Os04g0670200 – Oryzain beta chain in Oryza sativa [P25777]

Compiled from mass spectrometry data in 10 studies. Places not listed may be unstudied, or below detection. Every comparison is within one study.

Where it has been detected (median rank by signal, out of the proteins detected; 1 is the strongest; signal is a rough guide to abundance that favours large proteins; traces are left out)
shoot — rank 420 of 4300 (1 study)
leaf (Oryza sativa with Magnaporthe oryzae) — rank 310 of 2300 (1 study)
cultured cells — rank 310 of 1900 (1 study)
shoot (Oryza sativa with Rhizoctonia solani) — rank 480 of 4300 (1 study)
seedling — rank 540 of 4200 (1 study)
leaf — rank 830 of 6800 (6 studies, 480 to 5900)
anther — rank 710 of 1700 (1 study)
seed — rank 2000 of 6000 (1 study)

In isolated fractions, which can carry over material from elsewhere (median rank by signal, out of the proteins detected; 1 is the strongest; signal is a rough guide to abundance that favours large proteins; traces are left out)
shoot, extracellular vesicles — rank 200 of 3900 (1 study)
shoot, extracellular vesicles (Oryza sativa with Rhizoctonia solani) — rank 200 of 3300 (1 study)

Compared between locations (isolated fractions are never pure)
Oryza sativa | seed vs leaf | 3.5x lower (n=3)